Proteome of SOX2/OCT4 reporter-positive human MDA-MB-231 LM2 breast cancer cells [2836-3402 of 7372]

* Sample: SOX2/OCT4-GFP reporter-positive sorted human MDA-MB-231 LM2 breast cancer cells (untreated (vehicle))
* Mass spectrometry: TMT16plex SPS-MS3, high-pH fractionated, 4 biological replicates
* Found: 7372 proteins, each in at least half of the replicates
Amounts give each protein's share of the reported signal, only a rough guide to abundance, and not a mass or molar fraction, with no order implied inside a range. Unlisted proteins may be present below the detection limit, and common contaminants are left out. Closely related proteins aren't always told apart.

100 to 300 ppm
* ABCB6 ATP-binding cassette sub-family B member 6
* ACADSB Acyl-CoA dehydrogenase short/branched chain isoform 1
* ADRBK1 G protein-coupled receptor kinase
* AKR7A2 Aflatoxin B1 aldehyde reductase member 2
* AP4E1 AP-4 complex subunit epsilon-1
* BID BH3 interacting domain death agonist, isoform CRA_d
* CCDC43 Coiled-coil domain-containing protein 43
* CLPTM1 Putative lipid scramblase CLPTM1
* COPS8 COP9 signalosome complex subunit 8
* CPT1A cDNA, FLJ95058, highly similar to Homo sapiens carnitine palmitoyltransferase 1A (liver) (CPT1A),nuclear gene encoding mitochondrial protein, mRNA
* CTDP1 RNA polymerase II subunit A C-terminal domain phosphatase
* CZIB CXXC motif containing zinc binding protein
* DBNL Drebrin-like protein
* EIF2AK4 eIF-2-alpha kinase GCN2
* F13A1 cDNA FLJ53487, highly similar to Coagulation factor XIII A chain
* FKBP10 Peptidyl-prolyl cis-trans isomerase FKBP10
* FNDC3A Fibronectin type III domain containing 3A, isoform CRA_b
* FOXK2 Forkhead box protein K2
* HAUS3 HAUS augmin-like complex subunit 3
* HLA-A HLA class I histocompatibility antigen, A alpha chain
* KIF13A Kinesin-like protein KIF13A
* KMT2D Histone-lysine N-methyltransferase 2D
* LAMB1 Laminin subunit beta-1
* LRWD1 Leucine-rich repeat and WD repeat-containing protein 1
* MFN1 Mitofusin-1
* MOB4 MOB-like protein phocein
* MRM3 rRNA methyltransferase 3, mitochondrial
* MRPL47 Large ribosomal subunit protein uL29m
* MRPS5 Small ribosomal subunit protein uS5m
* N4BP1 NEDD4-binding protein 1
* NOSIP Nitric oxide synthase-interacting protein
* NXN Nucleoredoxin
* OSBPL10 Oxysterol-binding protein-related protein 10
* PALLD Palladin
* PIBF1 PIBF1 protein
* PIEZO1 Piezo-type mechanosensitive ion channel component
* PLEKHA6 Pleckstrin homology domain-containing family A member 6
* PPM1F Protein phosphatase 1F
* PRTFDC1 Phosphoribosyltransferase domain-containing protein 1
* PTPRM Receptor-type tyrosine-protein phosphatase mu
* PYCARD Apoptosis-associated speck-like protein containing a CARD
* RAB13 RAB13 protein
* RAB1B Ras-related protein Rab-1B
* RAB23 RAB23, member RAS oncogene family, isoform CRA_a
* RALGAPB Ral GTPase-activating protein subunit beta
* RFX5 DNA-binding protein RFX5
* RRS1 Ribosome biogenesis regulatory protein homolog
* SH3PXD2B SH3 and PX domain-containing protein 2B
* TMEM87A
* TOPBP1 DNA topoisomerase 2-binding protein 1
* UIMC1 Receptor associated protein 80, isoform CRA_c
* USP36 Ubiquitin carboxyl-terminal hydrolase 36
* VPS51 Vacuolar protein sorting-associated protein 51 homolog
* WIZ Protein Wiz
* ZDHHC5 Palmitoyltransferase ZDHHC5
* ZNHIT6 Box C/D snoRNA protein 1

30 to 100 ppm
* A0A384MDW6 Epididymis secretory sperm binding protein
* A0A384N6G7 Epididymis secretory sperm binding protein
* A0A384NL74 Epididymis secretory sperm binding protein
* A0A384P5U2 Epididymis secretory sperm binding protein
* AAAS Aladin
* AAMP Angio-associated migratory cell protein
* AATF Protein AATF
* ABCB7 ATP-binding cassette sub-family B member 7, mitochondrial
* ABHD12 Lysophosphatidylserine lipase ABHD12
* ABHD14B cDNA FLJ52710, highly similar to Abhydrolase domain-containing protein 14B
* ABHD16A Phosphatidylserine lipase ABHD16A
* ACBD6 Acyl-CoA-binding domain-containing protein 6
* ACSS3 Acyl-CoA synthetase short-chain family member 3, mitochondrial
* ACYP1 Acylphosphatase
* ADAM17 Disintegrin and metalloproteinase domain-containing protein 17
* ADAM8 ADAM8 protein
* ADPRS ADP-ribosylhydrolase ARH3
* AGO3 Protein argonaute-3
* AKT1S1 AKT1 substrate 1 (Proline-rich), isoform CRA_a
* ALDH1B1 Aldehyde dehydrogenase X, mitochondrial
* ALG1 Chitobiosyldiphosphodolichol beta-mannosyltransferase
* AMOTL2 Angiomotin-like protein 2
* AMPD3 AMP deaminase 3
* ANKMY2 Ankyrin repeat and MYND domain containing 2, isoform CRA_b
* ANXA4 Annexin A4
* AP2S1 AP complex subunit sigma
* APOE Apolipoprotein E
* APRT Adenine phosphoribosyltransferase
* ARAF Serine/threonine-protein kinase A-Raf
* ARAP3 cDNA FLJ77273, highly similar to Homo sapiens centaurin, delta 3 (CENTD3), mRNA
* ARFGAP3 cDNA FLJ55728, highly similar to ADP-ribosylation factor GTPase-activating protein 3
* ARFIP2 Arfaptin-2
* ARHGDIA Epididymis secretory sperm binding protein Li 47e
* ARMC10 Armadillo repeat-containing protein 10
* ARMCX3 Armadillo repeat-containing X-linked protein 3
* ARMH3 Armadillo-like helical domain-containing protein 3
* ATAD1 Outer mitochondrial transmembrane helix translocase
* ATF1 cDNA, FLJ93942, highly similar to Homo sapiens activating transcription factor 1 (ATF1), mRNA
* ATF2 Cyclic AMP-dependent transcription factor ATF-2
* ATG4B Cysteine protease
* ATP11C Phospholipid-transporting ATPase
* ATP1B1 Sodium/potassium-transporting ATPase subunit beta-1
* ATP5PB ATP synthase peripheral stalk subunit b, mitochondrial
* ATP6V1D Vacuolar ATP synthase subunit D homolog
* ATP6V1H V-type proton ATPase subunit H
* AURKB Aurora kinase B
* B4GALT1 Beta-1,4-galactosyltransferase 1
* BABAM1 HSPC142 protein, isoform CRA_a
* BASP1 Brain acid soluble protein 1
* BAX Apoptosis regulator BAX
* BCAP29 B-cell receptor-associated protein 29
* BEND3 BEN domain-containing protein 3
* BIN3 Bridging integrator 3
* BLOC1S5 Biogenesis of lysosome-related organelles complex 1 subunit 5
* BSDC1 BSD domain-containing protein 1
* BTF3L4 Transcription factor BTF3 homolog 4
* BUB1 Mitotic checkpoint serine/threonine-protein kinase BUB1
* BZW2 Basic leucine zipper and W2 domains 2, isoform CRA_a
* C11orf54 Chromosome 11 open reading frame 54, isoform CRA_a
* C2orf47 Uncharacterized protein
* CARD6 Caspase recruitment domain-containing protein 6
* CASP2 Caspase-2
* CASP3 Caspase-3
* CAVIN3 Caveolae-associated protein 3
* CBL E3 ubiquitin-protein ligase CBL
* CBX5 Chromobox protein homolog 5
* CBX8 Chromobox protein homolog 8
* CCDC12 Coiled-coil domain-containing protein 12
* CCDC134 Coiled-coil domain-containing protein 134
* CCDC22 Coiled-coil domain-containing protein 22
* CCDC25 Coiled-coil domain-containing protein 25
* CCDC9B Coiled-coil domain-containing protein 9B
* CCNT1 cDNA FLJ76043, highly similar to Homo sapiens cyclin T1 (CCNT1), mRNA
* CCZ1B Vacuolar fusion protein CCZ1 homolog B
* CD59 CD59 glycoprotein
* CD81 Tetraspanin
* CD9 CD9 antigen
* CDC34 Cell division cycle 34, isoform CRA_a
* CDC45 Cell division control protein 45 homolog
* CDK16 cDNA FLJ56198, highly similar to Serine/threonine-protein kinase PCTAIRE-1
* CDK2 Cyclin-dependent kinase 2
* CDK9 Cyclin-dependent kinase 9
* CDYL Chromodomain Y-like protein
* CEBPB CCAAT/enhancer-binding protein beta
* CENPB Major centromere autoantigen B
* CENPC Centromere protein C
* CHID1
* CHMP2B Chromatin modifying protein 2B
* CISD2 CDGSH iron-sulfur domain-containing protein 2
* CKB Creatine kinase brain isoform 1
* CLNS1A Methylosome subunit pICln
* CLPP ATP-dependent Clp protease proteolytic subunit, mitochondrial
* CMIP C-Maf-inducing protein
* CNPY3 Trinucleotide repeat containing 5, isoform CRA_c
* CNPY4 Protein canopy homolog 4
* COA3 Cytochrome c oxidase assembly factor 3 homolog, mitochondrial
* COL13A1 Collagen alpha-1(XIII) chain
* COMMD3-BMI1 COMMD3-BMI1 readthrough
* COMMD8 COMM domain-containing protein 8
* COPS6 COP9 signalosome complex subunit 6
* CPPED1 Serine/threonine-protein phosphatase CPPED1
* CRBN Cereblon, isoform CRA_c
* CRLF3 Cytokine receptor-like factor 3
* CTNNAL1 cDNA FLJ12864 fis, clone NT2RP2003604, highly similar to Alpha-catulin
* CUTA Protein CutA
* CWC15 Spliceosome-associated protein CWC15 homolog
* CWC27 Spliceosome-associated protein CWC27 homolog
* DAGLB cDNA FLJ56227, highly similar to Homo sapiens diacylglycerol lipase beta
* DARS2 Aspartyl-tRNA synthetase 2 (Mitochondrial), isoform CRA_b
* DAZAP1 DAZ associated protein 1 isoform 1
* DBT Lipoamide acyltransferase component of branched-chain alpha-keto acid dehydrogenase complex, mitochondrial
* DCK Deoxycytidine kinase
* DCTN4 Dynactin 4 isoform 1
* DDX52 Probable ATP-dependent RNA helicase DDX52
* DDX55 ATP-dependent RNA helicase DDX55
* DHRS7B Dehydrogenase/reductase SDR family member 7B
* DHX32 Putative pre-mRNA-splicing factor ATP-dependent RNA helicase DHX32
* DIS3L DIS3-like exonuclease 1
* DMAP1 DNA methyltransferase 1-associated protein 1
* DNAAF2 Protein kintoun
* DNAJC1 DnaJ homolog subfamily C member 1
* DNAJC19 DnaJ-like protein subfamily C member 19 isoform 1
* DOCK11 Dedicator of cytokinesis protein 11
* DTWD1 tRNA-uridine aminocarboxypropyltransferase 1
* DYNLRB1 Dynein light chain roadblock-type 1
* EARS2 Nondiscriminating glutamyl-tRNA synthetase EARS2, mitochondrial
* ECHDC1 Ethylmalonyl-CoA decarboxylase
* ECI2 Enoyl-CoA delta isomerase 2, mitochondrial
* EDEM3 ER degradation-enhancing alpha-mannosidase-like protein 3
* EIF2B4 Translation initiation factor eIF2B subunit delta
* EIF4A2 Eukaryotic initiation factor 4A-II
* ELP3 Elongator complex protein 3
* ELP4 Elongation protein 4 homolog (S. cerevisiae)
* EMC2 ER membrane protein complex subunit 2
* EMC7 Chromosome 15 open reading frame 24, isoform CRA_b
* EMC8 COX4 neighbor, isoform CRA_a
* EMG1 Ribosomal RNA small subunit methyltransferase NEP1
* EML3 Echinoderm microtubule-associated protein-like 3
* ENOPH1 Enolase-phosphatase E1
* EPM2AIP1 EPM2A-interacting protein 1
* ERAL1 GTPase Era, mitochondrial
* ERI1 3'-5' exoribonuclease 1
* ERLEC1 Epididymis luminal protein 117
* EVI2A Protein EVI2A
* EXOC3 Exocyst complex component 3, isoform CRA_a
* FADS1 Fatty acid desaturase 1
* FAM111B Serine protease FAM111B
* FAM171A1 Protein FAM171A1
* FARSA Phenylalanine--tRNA ligase alpha subunit
* FASTKD2 cDNA FLJ10654 fis, clone NT2RP2005901, highly similar to FAST kinase domains-containing protein 2
* FDPS Farnesyl pyrophosphate synthase
* FHIP2A FHF complex subunit HOOK interacting protein 2A
* FHL2 Four and a half LIM domains protein 2
* FIBP Acidic fibroblast growth factor intracellular-binding protein
* FKBP2 Peptidylprolyl isomerase
* FLAD1 FAD synthase
* FLYWCH2 FLYWCH family member 2
* FOXM1 Forkhead box protein M1
* FRMD6 FERM domain-containing protein 6
* FTH1 Ferritin heavy chain
* GALE UDP-glucose 4-epimerase
* GALK1 Galactokinase
* GATAD2B Transcriptional repressor p66-beta
* GCFC2 Intron Large complex component GCFC2
* GDAP2 Ganglioside-induced differentiation-associated protein 2
* GFUS GDP-L-fucose synthase
* GINS2 DNA replication complex GINS protein PSF2
* GLCE D-glucuronyl C5-epimerase
* GLRX Glutaredoxin (Thioltransferase), isoform CRA_c
* GLTSCR2 GLTSCR2 protein
* GLYR1 Cytokine-like nuclear factor N-PAC
* GNA12 Guanine nucleotide-binding protein subunit alpha-12
* GNAI3 Guanine nucleotide-binding protein G(i) subunit alpha-3
* GNL1 Guanine nucleotide-binding protein-like 1
* GNPDA2 Glucosamine-6-phosphate deaminase 2
* GOLGA1 Golgin subfamily A member 1
* GPAA1 cDNA, FLJ93169, highly similar to Homo sapiens GPAA1P anchor attachment protein 1 homolog (yeast) (GPAA1), mRNA
* GPR107 G protein-coupled receptor 107, isoform CRA_c
* GPS2 G protein pathway suppressor 2
* GPX1 Glutathione peroxidase
* GSDMD Gasdermin-D
* GTPBP1 GTP-binding protein 1
* GTPBP2 GTP binding protein 2, isoform CRA_a
* GUF1 Translation factor GUF1, mitochondrial
* GXYLT1 Glucoside xylosyltransferase 1
* H1-10 Histone H1.10
* H2BC21 Histone H2B type 2-E
* HACL1 2-hydroxyacyl-CoA lyase 1
* HDAC2 Histone deacetylase 2
* HEATR5B HEAT repeat-containing protein 5B
* HEATR7A Maestro heat-like repeat-containing protein family member 1
* HEBP1 Heme binding protein 1, isoform CRA_a
* HEXB Beta-hexosaminidase subunit beta
* HINT1 Epididymis secretory sperm binding protein
* HINT2 Protein kinase C inhibitor-2
* HLA-C HLA class I histocompatibility antigen, C alpha chain
* HMGB2 High-mobility group box 2
* HMGN1 Non-histone chromosomal protein HMG-14
* HSPA14 Heat shock 70 kDa protein 14
* IFT25 Intraflagellar transport protein 25 homolog
* IFT74 IFT74 protein
* IL13RA2 Interleukin-13 receptor subunit alpha-2
* IL1B Interleukin-1 beta
* IMPAD1 Inositol monophosphatase domain containing 1, isoform CRA_a
* IMPDH1 Inosine-5'-monophosphate dehydrogenase
* INPP4B Inositol polyphosphate 4-phosphatase type II
* INTS10 Integrator complex subunit 10
* INTS6 Integrator complex subunit 6
* IPO13 Importin-13
* IST1 IST1 homolog
* ITPR2 Inositol 1,4,5-trisphosphate-gated calcium channel ITPR2
* IVD Isovaleryl-CoA dehydrogenase isoform 1
* JUN Transcription factor Jun
* KIAA1671 Uncharacterized protein KIAA1671
* KIF3A Kinesin-like protein KIF3A
* KIFC3 Kinesin-like protein KIFC3
* KLC4 Kinesin light chain 4
* KPNA1 Importin subunit alpha
* LAMB2 Laminin, beta 2 (Laminin S), isoform CRA_a
* LANCL2 cDNA FLJ38538 fis, clone HCHON2001407, highly similar to LanC-like protein 2
* LCOR Ligand-dependent corepressor
* LGALS3BP Galectin-3-binding protein
* LIG4 DNA ligase
* LMBRD2 G-protein coupled receptor-associated protein LMBRD2
* LPCAT2 Lysophosphatidylcholine acyltransferase 2
* LRP10 Low-density lipoprotein receptor-related protein 10
* LRRC8C Volume-regulated anion channel subunit LRRC8C
* LSM6 U6 snRNA-associated Sm-like protein LSm6
* LUC7L Putative RNA-binding protein Luc7-like 1
* LYN Tyrosine-protein kinase Lyn
* LZIC Protein LZIC
* M6PR Cation-dependent mannose-6-phosphate receptor
* MAD2L1 Mitotic spindle assembly checkpoint protein MAD2A
* MAN1A2 Mannosyl-oligosaccharide 1,2-alpha-mannosidase IB
* MAN1B1 Endoplasmic reticulum mannosyl-oligosaccharide 1,2-alpha-mannosidase
* MAP1S cDNA FLJ77630, highly similar to Homo sapiens BPY2 interacting protein 1, mRNA
* MAP2K4 Dual specificity mitogen-activated protein kinase kinase 4
* MAPKAPK2 MAP kinase-activated protein kinase 2
* MARCKSL1 MARCKS-related protein
* MAVS Mitochondrial antiviral-signaling protein
* MB21D2 Nucleotidyltransferase MB21D2
* MCCC1 Methylcrotonoyl-CoA carboxylase 1 isoform 1
* MCRS1 Microspherule protein 1
* MED4 Mediator of RNA polymerase II transcription subunit 4
* MGAT1 Alpha-1,3-mannosyl-glycoprotein 2-beta-N-acetylglucosaminyltransferase
* MGLL Monoglyceride lipase
* MGST1 Microsomal glutathione S-transferase 1, isoform CRA_a
* MIB1 E3 ubiquitin-protein ligase MIB1
* MICALL1 MICAL-like protein 1
* MINK1 Misshapen-like kinase 1
* MKRN2 E3 ubiquitin-protein ligase makorin-2
* MOCOS Molybdenum cofactor sulfurase
* MORC3 cDNA FLJ57931, highly similar to MORC family CW-type zinc finger 3
* MRC2 C-type mannose receptor 2
* MRPL1 Large ribosomal subunit protein uL1m
* MRPL20 Large ribosomal subunit protein bL20m
* MRPL3 cDNA FLJ51883, highly similar to Mitochondrial 39S ribosomal protein L3
* MRPS10 cDNA FLJ57413, highly similar to Mitochondrial 28S ribosomal protein S10
* MRPS25 Small ribosomal subunit protein mS25
* MRPS35 Small ribosomal subunit protein mS35
* MTCH2 Mitochondrial carrier homolog 2
* MTMR12 Myotubularin-related protein 12
* MTRR Methionine synthase reductase
* MYD88 Myeloid differentiation primary response protein MyD88
* MYG1 MYG1 exonuclease
* NAA16 N-alpha-acetyltransferase 16, NatA auxiliary subunit
* NADSYN1 Glutamine-dependent NAD(+) synthetase
* NCBP2 Nuclear cap-binding protein subunit 2
* NCOR2 Nuclear receptor corepressor 2
* NDUFB10 NADH dehydrogenase (Ubiquinone) 1 beta subcomplex, 10, 22kDa, isoform CRA_b
* NDUFS3 NADH dehydrogenase [ubiquinone] iron-sulfur protein 3, mitochondrial
* NDUFS5 NADH dehydrogenase (Ubiquinone) Fe-S protein 5, 15kDa (NADH-coenzyme Q reductase)
* NDUFV3 cDNA FLJ31479 fis, clone NT2NE2001634, moderately similar to NADH-UBIQUINONE OXIDOREDUCTASE 9 KD SUBUNIT
* NECTIN2 Nectin-2
* NFAT5 Nuclear factor of activated T-cells 5, tonicity-responsive, isoform CRA_b
* NFXL1
* NIPSNAP3A Protein NipSnap homolog 3A
* NKTR NK-tumor recognition protein
* NMNAT1 Nicotinamide-nucleotide adenylyltransferase
* NOL6 Nucleolar protein 6
* NOL9 Polynucleotide 5'-hydroxyl-kinase NOL9
* NPTN Neuroplastin
* NRBF2 Nuclear receptor-binding factor 2
* NSD3 Histone-lysine N-methyltransferase NSD3
* NSMAF cDNA FLJ77745, highly similar to Homo sapiens neutral sphingomyelinase (N-SMase) activation associated factor (NSMAF), mRNA
* NSRP1 Coiled-coil domain containing 55, isoform CRA_a
* NSUN6 tRNA (cytosine(72)-C(5))-methyltransferase NSUN6
* NT5C2 Cytosolic purine 5'-nucleotidase
* NT5DC3 5'-nucleotidase domain-containing protein 3
* NUDT2 Bis(5'-nucleosyl)-tetraphosphatase [asymmetrical]
* OARD1 Chromosome 6 open reading frame 130, isoform CRA_b
* ORC4 Origin recognition complex subunit 4
* OSBPL2 Oxysterol-binding protein-related protein 2
* OTULIN Ubiquitin thioesterase otulin
* PAFAH1B3 Epididymis secretory sperm binding protein
* PAWR PRKC apoptosis WT1 regulator protein
* PCYT2 Ethanolamine-phosphate cytidylyltransferase
* PDAP1 28 kDa heat- and acid-stable phosphoprotein
* PDLIM4 PDZ and LIM domain protein 4
* PDZD11 PDZ domain-containing protein 11
* PEDS1-UBE2V1 HCG2044781
* PELO Protein pelota homolog
* PEX14 Peroxisomal membrane protein PEX14
* PGRMC2 Membrane-associated progesterone receptor component 2
* PHACTR4 Phosphatase and actin regulator 4
* PI4K2A Phosphatidylinositol 4-kinase type 2-alpha
* PIGT GPI transamidase component PIG-T
* PIH1D1 Uncharacterized protein
* PIK3CA Phosphatidylinositol 4,5-bisphosphate 3-kinase catalytic subunit alpha isoform
* PIK3CD Phosphatidylinositol 4,5-bisphosphate 3-kinase catalytic subunit
* PLEK2 Pleckstrin-2
* PLEKHA2 Pleckstrin homology domain-containing family A member 2
* PMPCB cDNA FLJ10132 fis, clone HEMBA1003046, highly similar to Mitochondrial-processing peptidase subunit beta, mitochondrial
* PMS1 PMS1 protein homolog 1
* PMVK PMVK protein
* PNISR Arginine/serine-rich protein PNISR
* POFUT1 GDP-fucose protein O-fucosyltransferase 1
* POGLUT1 Protein O-glucosyltransferase 1
* POLA2 DNA polymerase alpha subunit B
* POLD2 DNA polymerase delta subunit 2
* POLE2 DNA polymerase epsilon subunit 2
* POLE3 DNA polymerase epsilon subunit 3
* POLR1C DNA-directed RNA polymerases I and III subunit RPAC1
* POLR2E DNA-directed RNA polymerase subunit RPABC1
* POLR2H DNA-directed RNA polymerases I, II, and III subunit RPABC3
* POLR2L DNA-directed RNA polymerases I, II, and III subunit RPABC5
* POMK Protein O-mannose kinase
* PPIG Peptidyl-prolyl cis-trans isomerase G
* PPIL3 Peptidyl-prolyl cis-trans isomerase-like 3
* PPP1CB Serine/threonine-protein phosphatase PP1-beta catalytic subunit
* PPP1R12C Protein phosphatase 1 regulatory subunit 12C
* PPP1R21 Protein phosphatase 1 regulatory subunit 21
* PPP2R5C Serine/threonine-protein phosphatase 2A 56 kDa regulatory subunit
* PPP2R5E Serine/threonine-protein phosphatase 2A 56 kDa regulatory subunit epsilon isoform
* PPP6R1 Serine/threonine-protein phosphatase 6 regulatory subunit 1
* PREPL Prolyl endopeptidase-like
* PRKAB1 cDNA, FLJ92856, highly similar to Homo sapiens protein kinase, AMP-activated, beta 1 non-catalytic subunit (PRKAB1), mRNA
* PRMT7 Protein arginine N-methyltransferase 7
* PRR12 Proline-rich protein 12
* PRRC1 Protein PRRC1
* PSMB10 Proteasome subunit beta type-10
* PSMB5 Proteasome subunit beta type-5
* PSMB6 Proteasome subunit beta
* PTER N-acetyltaurine hydrolase
* PTMA Prothymosin alpha
* PTMS Parathymosin
* PUS1 tRNA pseudouridine synthase
* PWP1 Periodic tryptophan protein 1 homolog
* Q6ZP32 cDNA FLJ26613 fis, clone MPB05565, highly similar to Serine/threonine protein phosphatase 2A, 55 kDa regulatory subunit B, alpha isoform
* Q86U75 Dihydropyrimidinase-like 2
* QDPR Testis secretory sperm-binding protein Li 236P
* QKI KH domain-containing RNA-binding protein QKI
* RAB12 Ras-related protein Rab-12
* RAB5B Ras-related protein Rab-5B
* RAB6A Ras-related protein Rab-6A
* RABL6 Rab-like protein 6
* RAC1 Ras-related C3 botulinum toxin substrate 1 (Rho family, small GTP binding protein Rac1)
* RAD17 Cell cycle checkpoint protein RAD17
* RAD51AP1 RAD51-associated protein 1
* RAP2C Ras-related protein Rap-2c
* RASA3 Ras GTPase-activating protein 3
* RBL1 Retinoblastoma-like protein 1
* RBM28 RNA binding motif protein 28 isoform 1
* RBM8A RNA-binding protein 8A
* RDH11 Retinol dehydrogenase 11 isoform 1
* RDH13 Retinol dehydrogenase 13
* REEP3 Receptor expression-enhancing protein 3
* RIC8B Chaperone Ric-8B
* RIOK1 Serine/threonine-protein kinase RIO1
* RIOK3 Serine/threonine-protein kinase RIO3
* RMND5A E3 ubiquitin-protein transferase RMND5A
* RNF19A E3 ubiquitin-protein ligase RNF19A
* RNGTT mRNA-capping enzyme
* RPAP1 RNA polymerase II-associated protein 1
* RPL27A Ribosomal protein L27a
* RPL34 Ribosomal protein L34, isoform CRA_a
* RPL37A Large ribosomal subunit protein eL43
* RPL38 Large ribosomal subunit protein eL38
* RPL8 60S ribosomal protein L8
* RPS15A Small ribosomal subunit protein uS8
* RPS6KA4 Ribosomal protein S6 kinase alpha-4
* RPS6KB1 Ribosomal protein S6 kinase
* RPUSD2 cDNA FLJ53934, highly similar to Homo sapiens RNA pseudouridylate synthase domain containing 2 (RPUSD2), mRNA
* RRP8 Ribosomal RNA-processing protein 8
* RSBN1L Lysine-specific demethylase RSBN1L
* RTN1 Reticulon-1
* SAAL1 Protein SAAL1
* SAMD4B Protein Smaug homolog 2
* SBF1 Myotubularin-related protein 5
* SCAF1 Serine arginine-rich pre-mRNA splicing factor SR-A1, isoform CRA_a
* SDHB Succinate dehydrogenase [ubiquinone] iron-sulfur subunit, mitochondrial
* SEC14L2 cDNA, FLJ95164, highly similar to Homo sapiens SEC14-like 2 (S. cerevisiae) (SEC14L2), mRNA
* SENP1 Sentrin-specific protease 1
* SETD1A Histone-lysine N-methyltransferase SETD1A
* SGPL1 Sphingosine-1-phosphate lyase 1
* SH2B3 SH2B adapter protein 3
* SH2D4A SH2 domain-containing protein 4A
* SIL1 Nucleotide exchange factor SIL1
* SIN3B Paired amphipathic helix protein Sin3b
* SIRT1 NAD-dependent protein deacetylase sirtuin-1
* SKA3 Spindle and kinetochore-associated protein 3
* SKIV2L Superkiller complex protein 2
* SLC20A1 Phosphate transporter
* SLC25A10 Solute carrier family 25 (Mitochondrial carrier dicarboxylate transporter), member 10, isoform CRA_a
* SLC30A1 Proton-coupled zinc antiporter SLC30A1
* SLC33A1 Acetyl-coenzyme A transporter 1
* SLC35B2 Adenosine 3'-phospho 5'-phosphosulfate transporter 1
* SLC35E1 Solute carrier family 35 member E1
* SLC6A6 Transporter
* SLC7A5 Large neutral amino acids transporter small subunit 1
* SLX9 Ribosome biogenesis protein SLX9 homolog
* SMG9 Uncharacterized protein
* SMNDC1 Survival of motor neuron-related-splicing factor 30
* SNAP29 Synaptosomal-associated protein 29
* SNRPA1 U2 small nuclear ribonucleoprotein A'
* SNRPE Small nuclear ribonucleoprotein E
* SNX11 Sorting nexin-11
* SNX4 Sorting nexin-4
* SOAT1 Sterol O-acyltransferase 1
* SORBS2 Sorbin and SH3 domain-containing protein 2
* SORT1 Sortilin
* SOS1 Son of sevenless homolog 1
* SOWAHC Ankyrin repeat domain-containing protein SOWAHC
* SPARC SPARC
* SPAST Spastin
* SPCS2 Signal peptidase complex subunit 2
* SPTLC3 Serine palmitoyltransferase 3
* SRA1 Steroid receptor RNA activator 1, isoform CRA_a
* SRGAP1 SRGAP1
* STAT6 Signal transducer and activator of transcription
* STEAP1 Similar to Six transmembrane epithelial antigen of prostate
* STX18 Syntaxin-18
* STX3 Syntaxin-3
* STX4 Syntaxin-4
* STX7 Syntaxin-7
* STXBP1 Syntaxin-binding protein 1
* SUMF2 Sulfatase modifying factor 2 isoform 2
* SUZ12 Polycomb protein SUZ12
* SYNJ1 Synaptojanin-1
* TACC2 TACC2 protein
* TAP2 Antigen peptide transporter 2
* TARS2 Threonine--tRNA ligase, mitochondrial
* TCP11L1 T-complex protein 11-like protein 1
* TEX10 Testis-expressed protein 10
* TEX2 Testis-expressed protein 2
* TK1 Thymidine kinase, cytosolic
* TM9SF3 Transmembrane 9 superfamily member
* TMED4 Transmembrane emp24 domain-containing protein 4
* TMED5 Transmembrane emp24 domain-containing protein 5
* TMEM131 Transmembrane protein 131
* TMEM132A Transmembrane protein 132A
* TMEM248 Transmembrane protein 248
* TMX2 Thioredoxin-related transmembrane protein 2
* TNFAIP2 Tumor necrosis factor alpha-induced protein 2
* TNRC6A Trinucleotide repeat-containing gene 6A protein
* TOLLIP TOLLIP protein
* TP53RK EKC/KEOPS complex subunit TP53RK
* TPBG Trophoblast glycoprotein
* TPD52 PC1/MRPS28 fusion protein
* TPRG1L Tumor protein p63-regulated gene 1-like protein
* TRAF2 TNF receptor-associated factor 2
* TRAFD1 TRAF-type zinc finger domain-containing protein 1
* TRIM27 Zinc finger protein RFP
* TRMT1 tRNA (guanine(26)-N(2))-dimethyltransferase
* TRMT2A tRNA (uracil-5-)-methyltransferase homolog A
* TSC22D4 TSC22 domain family protein 4
* TST Sulfurtransferase
* TTC19 Tetratricopeptide repeat domain 19, isoform CRA_a
* TTC26 Intraflagellar transport protein 56
* TTC27 Tetratricopeptide repeat protein 27
* TTC28 Tetratricopeptide repeat protein 28
* TUBB4A Tubulin beta-4A chain
* TXNL4A Thioredoxin-like protein 4A
* TYK2 Tyrosine-protein kinase
* UBAC1 Ubiquitin associated domain containing 1, isoform CRA_c
* UBE2S Ubiquitin-conjugating enzyme E2 S
* UBE2Z Ubiquitin-conjugating enzyme E2 Z
* UCK2 Uridine-cytidine kinase 2
* UCKL1 Uridine-cytidine kinase-like 1
* UFSP2 Ufm1-specific protease 2
* UPF3B Regulator of nonsense transcripts 3B
* UQCC Chromosome 20 open reading frame 44, isoform CRA_g
* USP16 Ubiquitin carboxyl-terminal hydrolase 16
* USP25 Ubiquitin carboxyl-terminal hydrolase 25
* VPS16 Vacuolar protein sorting-associated protein 16 homolog
* VPS18 Vacuolar protein sorting protein 18, isoform CRA_d
* VPS33A Vacuolar protein sorting-associated protein 33A
* VPS36 Vacuolar protein-sorting-associated protein 36
* VPS41 Vacuolar protein sorting-associated protein 41 homolog
* WDFY1 WD repeat and FYVE domain containing 1, isoform CRA_a
* WDR18 WD repeat-containing protein 18
* WDR48 Testicular tissue protein Li 224
* WRAP53 Telomerase Cajal body protein 1
* WWTR1 WW domain-containing transcription regulator protein 1
* XPO6 Exportin-6
* XRN1 5'-3' exoribonuclease 1
* YA61 Drug-sensitive protein 1
* YARS2 Tyrosine--tRNA ligase, mitochondrial
* YEATS4 YEATS domain-containing protein 4
* YJU2 Splicing factor YJU2
* YY1 Transcriptional repressor protein YY1
* ZBTB1
* ZBTB8OS Protein archease
* ZEB1 Zinc finger E-box-binding homeobox 1
* ZFP91 HCG2039447, isoform CRA_d
* ZHX2 Zinc fingers and homeoboxes protein 2
* ZMYM1 Zinc finger MYM-type protein 1
* ZNF598 E3 ubiquitin-protein ligase ZNF598
* ZSWIM8 Zinc finger SWIM domain-containing protein 8
* ZWINT ZW10 interactor, isoform CRA_b
* ZYG11B Protein zyg-11 homolog B